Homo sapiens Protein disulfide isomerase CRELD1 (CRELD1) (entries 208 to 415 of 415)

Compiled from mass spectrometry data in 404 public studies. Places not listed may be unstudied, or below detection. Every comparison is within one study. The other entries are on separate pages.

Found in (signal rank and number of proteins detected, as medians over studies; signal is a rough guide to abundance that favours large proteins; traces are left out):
melanoma [rank 4400 of 7300 (1 study)]
BE(2)-C cells [rank 4500 of 7400 (1 study)]
D283 Med cells [rank 5100 of 9600 (1 study)]
SW1463 cells [rank 4900 of 8600 (1 study)]
testis [rank 4000 of 5700 (1 study)]
hepatic stellate cells [rank 4200 of 6400 (1 study)]
medulloblastoma [rank 4700 of 8200 (1 study)]
A549-hACE2 cells (Homo sapiens with Severe acute respiratory syndrome coronavirus 2) [rank 4300 of 6700 (1 study)]
Huh7 cells (Homo sapiens with MERS coronavirus) [rank 4400 of 6900 (1 study)]
A-498 cells [rank 4500 of 7400 (1 study)]
medulloblastoma tumor [rank 4800 of 8300 (1 study)]
jejunal mucosa [rank 4200 of 6400 (1 study)]
MCF-7 cells [rank 4700 of 7900 (6 studies, 2100 to 5800)]
Huh7 cells [rank 4800 of 8200 (5 studies, 2800 to 6500)]
renal proximal tubular epithelial cells (Homo sapiens with BK polyomavirus) [rank 4600 of 7500 (1 study)]
Huh7 cells (Homo sapiens with SARS coronavirus) [rank 4300 of 6500 (1 study)]
kidney cortex [rank 4200 of 6200 (1 study)]
LM2 cells [rank 4600 of 7400 (1 study)]
fibroblasts (Homo sapiens with Murine respirovirus) [rank 4600 of 7300 (1 study)]
A549 cells [rank 4700 of 7700 (8 studies, middle half 4200 to 5000)]
PANC-1 cells [rank 4600 of 7200 (2 studies, 3700 to 5500)]
MDA-MB-231 cells [rank 4700 of 7300 (6 studies, 2900 to 5300)]
cholangiocytes [rank 4800 of 7500 (1 study)]
GAMG cells [rank 4500 of 6600 (1 study)]
induced pluripotent stem cells [rank 4700 of 7200 (1 study)]
BT-549 cells [rank 4700 of 7000 (1 study)]
HEK293 cells [rank 4700 of 7200 (9 studies, middle half 4400 to 4800)]
Flp-In T-REx 293 cells [rank 5100 of 8300 (1 study)]
breast [rank 4800 of 7300 (1 study)]
gastric cancer cell lines [rank 4900 of 7500 (1 study)]
COR-L24 cells [rank 5200 of 8500 (1 study)]
DLD-1 cells [rank 5500 of 9300 (2 studies, 4400 to 6500)]
KBM-7 cells [rank 4900 of 7500 (1 study)]
colon goblet cells [rank 4700 of 6800 (1 study)]
SU.86.86 cells [rank 5100 of 7900 (1 study)]
U937 cells [rank 4900 of 7300 (1 study)]
leukemic stem/progenitor cells [rank 5100 of 7800 (1 study)]
urothelial cells (Homo sapiens with BK polyomavirus) [rank 5100 of 7500 (1 study)]
HCT116 cells [rank 5500 of 8700 (4 studies, 4100 to 6800)]
urothelial cells [rank 5100 of 7500 (1 study)]
colon organoids [rank 5100 of 7500 (1 study)]
LS1034 cells [rank 5300 of 7900 (1 study)]
IMR-90 cells [rank 5600 of 8500 (1 study)]
A549 cells (Homo sapiens with Influenza A virus) [rank 5800 of 8800 (2 studies, 5600 to 5900)]
NCI-H660 cells [rank 6100 of 9500 (1 study)]
LS180 cells [rank 6600 of 11000 (1 study)]
A375 cells [rank 6100 of 9000 (1 study)]
lymphoma cell lines [rank 6300 of 9100 (1 study)]

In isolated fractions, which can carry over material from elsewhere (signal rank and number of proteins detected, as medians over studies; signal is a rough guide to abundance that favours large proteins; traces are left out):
colorectal cancer organoids, culture medium [rank 790 of 3700 (1 study)]
retinal pigment epithelium, mitochondria-enriched fraction [rank 910 of 4100 (1 study)]
NB-EBC1 cells, plasma membrane [rank 1100 of 5000 (1 study)]
engineered vascular tissue, soluble extract [rank 1500 of 8100 (1 study)]
IMR-5 cells, plasma membrane [rank 1100 of 4500 (1 study)]
neuroblastoma xenograft, plasma membrane [rank 1200 of 4300 (1 study)]
metastatic melanoma tissue, extracellular vesicles [rank 1600 of 6000 (1 study)]
glioblastoma cells, mitochondria-associated membranes [rank 1900 of 7500 (1 study)]

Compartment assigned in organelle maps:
endoplasmic reticulum [Flp-In 293 cells, MRC-5 cells, fibroblasts, HFFF2 cells, U2OS cells, liver, HEK293 cells, SGBS adipocytes, THP-1 cells, iNeurons, A549 cells]

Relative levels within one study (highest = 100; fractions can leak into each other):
central nervous system cancer cell lines 100, prostate cancer cell lines 93, thyroid cancer cells 75, endometrium cancer cell lines 73, down to haematopoietic and lymphoid cancer cell lines 23
HCC1569 cells 100, HCC1187 cells 50, BT-549 cells 50, HCC70 cells 47, down to HCC1954 cells 27
MDA-MB-157 cells 100, HCC1143 cells 88, HCC38 cells 55, T47D cells 54, down to SUM149PT cells 32
SUM185PE cells 100, HCC2157 cells 89, MDA-MB-231 cells 79, MDA-MB-453 cells 71, down to MDA-MB-468 cells 46
embryoid bodies 100, foreskin fibroblasts 89, induced pluripotent stem cells 50
TALL-104 cells 100, ALL-PO cells 44, CCRF-SB cells 38, COG-LL-355h cells 32, down to MN-60 cells 6
fractions of trophectoderm stem cells: nanovesicles 100, whole 21
U2OS cells 100, RPE1 cells 54, HEK293T cells 33, HCT116 cells 27
HPAC cells 100, PANC-1 cells 67, SW1990 cells 21, AsPC-1 cells 10, down to Panc 10.05 cells 9
SNU-387 cells 100, PH5CH cells 67, Huh7 cells 45, HepG2 cells 44, down to PH5CH-LTm cells 1
NCI-H1437 cells culture medium 100, NCI-H1975 cells culture medium 28, NCI-H23 cells culture medium 27
astrocytes 100, GIN8 cells 57, GIN28 cells 33, GIN31 cells 9
fractions of MDA-MB-231 cells: motile vesicles 100, blebbisomes 40, large extracellular vesicles 34, small extracellular vesicles 2

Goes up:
human 1BR3-hTERT immortalized fibroblasts | 6 Gy irradiation (48 h) vs untreated, in PBRM1 knockout cells | 2-fold (n=2)
human 22Rv1 prostate cancer cells vs human RWPE-1 benign prostate epithelial cells | 22Rv1 prostate cancer cells vs benign RWPE-1 cells, both in MEM | 10-fold (n=3)
human A431 epidermoid carcinoma cells | gefitinib (48 h) vs untreated, both with control siRNA | 1.5-fold (n=3)
human A431 epidermoid carcinoma cells | gefitinib (48 h) vs untreated, both with BCL6 siRNA | 1.4-fold (n=3)
human A549 lung adenocarcinoma cells | bleomycin (60 ug/mL, 72 h) vs DMSO control | 1.5-fold (n=5)
human ASC/TERT1 adipose-derived mesenchymal stem cells carrying an empty vector | osteogenic induction for 14 days vs growth medium (day 0), mock control cells | 2.5-fold (n=3)
primary human brain astrocytes cultured from healthy cortical tissue | HIV-1 and SARS-CoV-2 co-infection vs mock | 1.5-fold (n=3)
primary B cells isolated from human peripheral blood and cultured | EBV infection (7 days) vs uninfected | 1.4-fold (n=3)
primary B cells isolated from human peripheral blood and cultured | EBV infection (14 days) vs uninfected | 2-fold (n=3)
primary B cells isolated from human peripheral blood and cultured | EBV infection (28 days) vs uninfected | 2.6-fold (n=3)
human bone marrow-derived mesenchymal stromal cells expanded in culture | adipogenic differentiation (14 days) vs undifferentiated | 2.6-fold (n=5)
human cerebral organoids derived from stem cells | day 25 vs day 0 of differentiation | 1.9-fold (n=4)
human cerebral organoids derived from stem cells | day 43 vs day 0 of differentiation | 1.4-fold (n=4)
human cerebral organoids derived from stem cells | day 70 vs day 0 of differentiation | 1.5-fold (n=4)
human cerebral organoids derived from stem cells | day 120 vs day 0 of differentiation | 1.4-fold (n=4)
newly synthesized secreted proteins in culture medium of patient-derived colon organoids | microsatellite stable colorectal cancer vs healthy colon | 4.5-fold (n=3)
10-week cortical organoids differentiated from human induced pluripotent stem cells vs human induced pluripotent stem cells (UCLiOO017-A-1 line) | cortical organoids (IDMA medium) vs undifferentiated iPSCs | quantified only in IDMA organoid (n=3)
10-week cortical organoids differentiated from human induced pluripotent stem cells vs human induced pluripotent stem cells (UCLiOO017-A-1 line) | cortical organoids (BrainPhys medium) vs undifferentiated iPSCs | quantified only in BrainPhys organoid (n=3)
adipocytes differentiated in culture from stromal vascular fraction cells of human subcutaneous adipose tissue | rosiglitazone vs solvent control | 3.5-fold (n=7)
embryoid bodies differentiated from human hi12 iPSCs vs human hi12 induced pluripotent stem cells | embryoid bodies vs iPSCs | 1.9-fold (n=3)
embryoid bodies differentiated from human H9 embryonic stem cells vs human H9 embryonic stem cells | embryoid body differentiation vs undifferentiated stem cells | 1.7-fold (n=3)
embryoid bodies differentiated from human HS980 embryonic stem cells vs human HS980 embryonic stem cells | embryoid body differentiation vs undifferentiated stem cells | 1.5-fold (n=3)
human HCCLM3 hepatocellular carcinoma cells | TGFB1 (10 ng/mL, 48 h) vs untreated | 1.9-fold (n=3)
human HCT116 cells with auxin-inducible degron-tagged UPF1 | auxin-induced UPF1 depletion (15 h) vs DMSO | 1.7-fold (n=5)
human HCT116 cells with auxin-inducible degron-tagged UPF1 | auxin-induced UPF1 depletion (18 h) vs DMSO | 2-fold (n=5)
human HCT116 cells with auxin-inducible degron-tagged UPF1 | auxin-induced UPF1 depletion (24 h) vs DMSO | 1.8-fold (n=4)
human Flp-In T-REx HEK293 cells inducibly expressing V5-FLAG-tagged GCase or empty vector | E326K GCase overexpression vs empty vector | 2.7-fold (n=2)
human Flp-In T-REx HEK293 cells inducibly expressing V5-FLAG-tagged GCase or empty vector | L444P GCase overexpression vs empty vector | 2.1-fold (n=2)
human HEK293 cells | ATP5F1B knockout vs wild type | 1.8-fold (n=3)
human HEK293T cells | chronic heat stress 39 °C for 4 days vs 37 °C, wild type | 2.7-fold (n=3)
human HEK293T cells | chronic heat stress 39 °C for 4 days vs 37 °C, Hsp90α knockout | 3.3-fold (n=3)
human HEK293T cells | chronic heat stress 39 °C for 4 days vs 37 °C, Hsp90β knockout | 5-fold (n=3)
human HEK293T cells | abasic-modified miR-34a vs wild-type miR-34a | 1.4-fold (n=5)
human HepG2 cells | simvastatin (25 µM, 48 h) vs vehicle control | quantified only in simvastatin (n=3, technical repeats)
cell surface of human HF-TERT fibroblasts infected with HCMV for 72 h | HCMV lacking UL148 and UL148D vs wild-type HCMV | 1.7-fold (n=2)
human Huh7 hepatoma cells | MERS-CoV infection (24 h) vs mock | 1.3-fold (n=3)
human Huh7 cells | 10 µM DUBTAC A1 (48 h) vs DMSO | 1.6-fold (n=3)
induced hepatocytes differentiated from human iPSCs in culture vs human induced pluripotent stem cells | induced hepatocytes vs iPSCs, both control | 13-fold (n=5)
human hiPSC-derived Ngn2-induced neurons vs human hiPSCs | Ngn2-induced neurons (18 days) vs hiPSCs | 13-fold (n=2)
H9 human embryonic stem cells differentiating into induced neurons by NGN2 induction | day 1 vs day 0 of neuronal differentiation | 1.4-fold (n=2)
H9 human embryonic stem cells differentiating into induced neurons by NGN2 induction | day 2 vs day 0 of neuronal differentiation | 1.6-fold (n=2)
H9 human embryonic stem cells differentiating into induced neurons by NGN2 induction | day 4 vs day 0 of neuronal differentiation | 2.5-fold (n=2)
H9 human embryonic stem cells differentiating into induced neurons by NGN2 induction | day 6 vs day 0 of neuronal differentiation | 3.5-fold (n=2); this study has 3 more such comparisons
human iPSC-derived NGN2-induced glial-free excitatory neurons (igNeurons) differentiated from iPSCs | 9 days of differentiation vs undifferentiated iPSCs | 3.7-fold (n=3)
human iPSC-derived NGN2-induced glial-free excitatory neurons (igNeurons) differentiated from iPSCs | day 40 neurons vs undifferentiated iPSCs | 2-fold (n=3)
human iPSC-derived cells carrying doxycycline-inducible NGN2, cultured feeder-free | day 7 of neuronal induction vs undifferentiated iPSCs | 9.4-fold (n=3)
human iPSC-derived cells carrying doxycycline-inducible NGN2, cultured feeder-free | day 14 of neuronal induction vs undifferentiated iPSCs | 8.3-fold (n=3)
human iPSC-derived cardiomyocytes | day 60 vs day 5 of maturation, wild type | 2-fold (n=3)
human iPSC-derived cardiomyocytes | day 60 vs day 5 of maturation, cTnC D65A mutant | 8.5-fold (n=3)
human induced pluripotent stem cells differentiated into keratinocytes in culture | day 17 of differentiation vs day 0 | 2.9-fold (n=5)
human KOLF2.1J iPSCs differentiated into neurons in culture | day 3 of neuronal differentiation vs undifferentiated iPSCs | 2.8-fold (n=5)
human KOLF2.1J iPSCs differentiated into neurons in culture | day 7 of neuronal differentiation vs undifferentiated iPSCs | 7.4-fold (n=5)
human KOLF2.1J iPSCs differentiated into neurons in culture | day 10 of neuronal differentiation vs undifferentiated iPSCs | 7.5-fold (n=5)
human KOLF2.1J iPSCs differentiated into neurons in culture | day 14 of neuronal differentiation vs undifferentiated iPSCs | 7.8-fold (n=5); this study has 2 more such comparisons
human NGN3-inducible iPSC-derived neurons (NGN3m line) differentiated in culture | day 5 vs day 0 of doxycycline-induced NGN3 differentiation | quantified only in Day 5 (n=3)
human NGN3-inducible iPSC-derived neurons (NGN3m line) differentiated in culture | day 5 vs day 3 of doxycycline-induced NGN3 differentiation | quantified only in Day 5 (n=3)
human Ff-I01 iPSCs differentiated into hepatocyte-like cells in 2D culture | day 4 of differentiation vs day 0 iPSCs | 4.1-fold (n=2)
human Ff-I01 iPSCs differentiated into hepatocyte-like cells in 2D culture | day 7 of differentiation vs day 0 iPSCs | 4.8-fold (n=3)
human Ff-I01 iPSCs differentiated into hepatocyte-like cells in 2D culture | day 9 of differentiation vs day 0 iPSCs | 4.9-fold (n=3)
human Ff-I01 iPSCs differentiated into hepatocyte-like cells in 2D culture | day 11 of differentiation vs day 0 iPSCs | 10-fold (n=3); this study has 3 more such comparisons
human JMSU1 bladder cancer cells | erdafitinib-resistant vs parental | 1.9-fold (n=3)
human K029A melanoma cells | pitavastatin (24 h) vs DMSO, in BRAF-inhibitor resistant cells | 1.4-fold (n=3)
human K562 cells stably transduced with a lentiviral vector | LIN28A overexpression vs empty vector | 1.7-fold (n=3)
immortalized human KM155C25 skeletal muscle satellite cells | differentiation day 2 (48 h) vs proliferating myoblasts (day -1) | 1.3-fold (n=3)
immortalized human KM155C25 skeletal muscle satellite cells | differentiation day 3 (72 h) vs proliferating myoblasts (day -1) | 2.1-fold (n=3)
immortalized human KM155C25 skeletal muscle satellite cells | differentiation day 4 (96 h) vs proliferating myoblasts (day -1) | 2.6-fold (n=3)
human LNCaP prostate cancer cells vs human RWPE-1 benign prostate epithelial cells | LNCaP prostate cancer cells vs benign RWPE-1 cells, both in MEM | 4.1-fold (n=3)
human LNCaP cells grown in charcoal-stripped serum medium | 10 nM R1881 vs ethanol vehicle | 1.7-fold (n=3)
human LNCaP cells | compound T (48 h) vs DMSO | 1.7-fold (n=3)
membrane proteins from human lung adenocarcinoma cell lines | CL1-5 cell line vs CL1-0 cell line | 1.6-fold (n=3)
human MCF10A cells | TGF-β1 (10 days) vs untreated | 2.2-fold (n=2)
human MCF7 breast cancer cells | STARD7 shRNA knockdown vs control shRNA | 2.3-fold (n=3)
human MCF7 breast cancer cells | long-term estrogen-deprived (LTED) vs parental, both serum-starved and unstimulated | 2.2-fold (n=3)
human MCF7 breast cancer cells | long-term estrogen-deprived (LTED) cells in their own estrogen-free medium vs parental cells in normal medium | 1.9-fold (n=3)
human MCF7 breast cancer cells | long-term estrogen deprivation vs parental regular medium | 1.7-fold (n=3)
human MDA-MB-231 breast cancer cells | palbociclib (7 days) vs DMSO, in serum-containing medium | 2.5-fold (n=2)
human MDA-MB-231 breast cancer cells | palbociclib (7 days) vs DMSO, serum-free medium for the last 24 h | 2.2-fold (n=3)
human pancreatic ductal adenocarcinoma cells | JWJ-01-306 (5 days) vs DMSO | 1.6-fold (n=3)
pancreatic cells differentiated in vitro from human embryonic stem cell line HUES8 | day 59 duct-like organoids vs day 13 pancreatic progenitors | 1.9-fold (n=3)
patient-derived glioblastoma cell lines grown as neurospheres | CHI3L1 overexpression vs empty vector | quantified only in CHI3L1 overexpression (n=5)
human PaTu-8902 pancreatic cancer cells | 500 nM brequinar (7 days) vs DMSO | 1.9-fold (n=3)
human PaTu-8902 pancreatic cancer cells | 5 uM brequinar (7 days) vs DMSO | 1.7-fold (n=3)
human PaTu-8988T pancreatic cancer cells | 5 uM brequinar (24 h) vs DMSO | 1.5-fold (n=3)
human PC3 prostate cancer cells vs human RWPE-1 benign prostate epithelial cells | PC3 prostate cancer cells vs benign RWPE-1 cells, both in MEM | 4.7-fold (n=3)
human PC3 cells | compound T (48 h) vs DMSO | 1.9-fold (n=3)
human PC-3 prostate cancer cells | β-boswellic acid (50 µM, 48 h) vs untreated | 2-fold (n=3)
human ReNcell neural stem cells differentiated into neurons | day 3 vs day 0 of neuronal induction, 2D culture | 2-fold (n=2)
human ReNcell neural stem cells differentiated into neurons | day 8 vs day 0 of neuronal induction, 2D culture | 3-fold (n=2)
human ReNcell neural stem cells differentiated into neurons | day 18 vs day 0 of neuronal induction, 2D culture | 3.5-fold (n=2)
human ReNcell neural stem cells differentiated into neurons | day 8 vs day 0 of neuronal induction, 3D culture | 1.7-fold (n=2)
human ReNcell neural stem cells differentiated into neurons | day 18 vs day 0 of neuronal induction, 3D culture | 1.6-fold (n=2)
in vitro differentiated human SGBS adipocytes | 10 µM TBBPA vs DMSO (8 days) | 3.2-fold (n=4)
in vitro differentiated human SGBS adipocytes | 10 µM TBBPS vs DMSO (8 days) | 1.5-fold (n=4)
in vitro differentiated human SGBS adipocytes | 10 µM TCBPA vs DMSO (8 days) | 2.1-fold (n=4)
human SH-SY5Y neuroblastoma cells | differentiated vs undifferentiated, wild type | 3-fold (n=3)
human SH-SY5Y neuroblastoma cells | differentiation for 10 days vs undifferentiated, wild type | 2-fold (n=3)
full-thickness skin biopsies from leg wounds of healthy older adults | 2 days after wounding vs 1 day after wounding | 1.7-fold (n=14)
human pluripotent stem cells differentiating into cerebral organoids | 4 days vs 0 min of differentiation | 1.5-fold (n=4)
human pluripotent stem cells differentiating into cerebral organoids | 8 days vs 0 min of differentiation | 1.9-fold (n=4)
PMA-differentiated human THP-1 macrophages vs human THP-1 cells | PMA-differentiated M0 macrophages vs undifferentiated THP-1 monocytes | 3.9-fold (n=3)
human VCaP prostate cancer cells after 2 days in hormone-deprived medium | 1 nM R1881 for 28 h vs DMSO | 1.5-fold (n=3)

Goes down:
human 22Rv1 prostate cancer cells | PeS-9 (4 µM, 48 h) vs DMSO vehicle | 1.7-fold (n=3)
surgically resected breast tissue from patients with triple-negative breast cancer | triple-negative breast tumor vs matched adjacent non-tumor tissue | 1.6-fold (n=9)
engineered cardiac microtissues from human embryonic stem cell-derived cardiomyocytes and fibroblasts | hESC-macrophage engraftment vs no macrophages, day 3 | 1.8-fold (n=7)
human HCT116 colorectal cancer cells | BRG1 knockout after 8 months vs early time point | 1.4-fold (n=2)
human HEK293 cells | MFN2-FLAG re-expression vs MFN2 knockout | 1.6-fold (n=5)
human HEK293T cells | miR-34a vs negative control siRNA | 1.7-fold (n=5)
human HEK293T cells | cysteine-free vs cysteine-containing medium, LRRC58 siRNA | 2.9-fold (n=3)
human iPSC-derived NGN2-induced glial-free excitatory neurons (igNeurons) differentiated from iPSCs | day 15 vs day 9 of differentiation | 2-fold (n=3)
human induced pluripotent stem cells 201B7 vs human dermal fibroblasts HDF1388 in culture | iPSC 201B7 vs parental dermal fibroblasts | 4.5-fold (n=3)
preterm infant-derived intestinal epithelial organoid monolayers | live pathobiont cocktail (24 h) vs no treatment | 1.6-fold (n=3)
human induced pluripotent stem cells differentiated into keratinocytes in culture | passage 0 vs day 17 of differentiation | 1.5-fold (n=5)
kidney organoids differentiated from human induced pluripotent stem cells | day 34 vs day 22 of differentiation | 2.6-fold (n=3)
early-stage non-small cell lung cancer tumours | squamous cell carcinoma vs adenocarcinoma | 1.4-fold (n=32)
mitochondria isolated from human MCF-7 cells | ruxolitinib vs untreated, both in hypoxia (1% O2) | 3-fold
human induced pluripotent stem cell-derived retinal pigment epithelium monolayers | 48 h after enzymatic dissociation vs undissociated monolayer | 1.8-fold (n=3)
human RPE1 cells arrested in G1 with palbociclib | enlarged cells vs contact-inhibited cells, both in palbociclib for 6 days | 2.1-fold (n=3)
human U-2 OS osteosarcoma cells | 32 °C vs 37 °C in non-silencing control cells | 2-fold (n=4)
human U-2 OS osteosarcoma cells | 32 °C vs 37 °C in CPSF6 knockdown cells | 2.1-fold (n=4)

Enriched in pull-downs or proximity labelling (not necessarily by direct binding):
RHBDL4 substrate-trap pull-downs from human cells | RHBDL4 Dap trap vs catalytically dead Ala RHBDL4 | quantified only in Dap trap (n=3)
streptavidin pull-downs of biotinylated proteins from human HEK293T cells transiently expressing APEX2 fusion proteins | GPER1-APEX2 proximity labelling vs APEX2-NES control | quantified only in GPER1-APEX2 (n=3)
streptavidin pull-downs of biotinylated proteins from human HEK293T cells transiently expressing APEX2 fusion proteins | GPER1-APEX2 with estradiol vs APEX2-NES control | quantified only in GPER1-APEX2 + E2 (n=3)
human HEK293T cells expressing EMC3-mScarlet epitope-tag constructs | ER-tag anti-HA IP vs control-tag IP | quantified only in ER IP (n=3)
streptavidin-enriched proteins from human SJSA-1 cells photo-crosslinked with clickable probes | probe 2 vs Navtemadlin alone without probe | quantified only in Probe 2 (n=4)
biotin-azide Neutravidin pull-downs of photo-crosslinked probe-labelled proteins from human SJSA-1 cells | OB-b3 probe (1 µM) vs null probe (20 µM) | quantified only in OB-b3 probe (n=4)
biotin-azide Neutravidin pull-downs of photo-crosslinked probe-labelled proteins from human SJSA-1 cells | OP-1 probe (10 µM) vs null probe (20 µM) | quantified only in OP-1 probe (n=4)
biotin-azide Neutravidin pull-downs of photo-crosslinked probe-labelled proteins from human SJSA-1 cells | PP-2 probe (5 µM) vs null probe (20 µM) | quantified only in PP-2 probe (n=4)
streptavidin-type (NeutrAvidin) enrichment of probe-labelled proteins from human SJSA-1 cells | OB-b3 probe vs parent compound OB-b alone | quantified only in probe (n=4)

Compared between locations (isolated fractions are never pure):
Homo sapiens | primary adipocytes vs stromal vascular fraction | 1.6-fold higher (n=7)
Homo sapiens | blood outgrowth endothelial cells vs umbilical vein endothelial cells, both untreated | 1.7-fold higher (n=3)
extracellular vesicles isolated by density gradient from postmortem brain tissue of individuals with Alzheimer's disease | density fraction 7 (mitochondria-enriched EVs) vs fraction 4 (endo-lysosomal-enriched EVs) | 1.8-fold higher (n=8)
Homo sapiens CD4+ T cells | membrane/organelle fraction vs cytosol, resting cells | 6-fold higher (n=3)
laser-microdissected epithelial cells from human fallopian tube lesions and high-grade serous carcinoma | FOXJ1-positive vs FOXJ1-negative epithelium | 1.6-fold lower (n=25)
Homo sapiens | fibroblasts vs iPSCs | 1.7-fold higher (n=3)
extracellular vesicles from human MDA-MB-231 breast cancer cells | MoVes vs small EVs | 52-fold higher (n=3)
human neural stem cells | nucleus vs cytosol | 1.8-fold higher (n=4)
Homo sapiens | islets vs exocrine tissue, non-pregnant | 3.4-fold higher (n=6)
Homo sapiens | PC3 vs 22RV1 cells, both vehicle controls in full medium | 5.8-fold lower (n=2)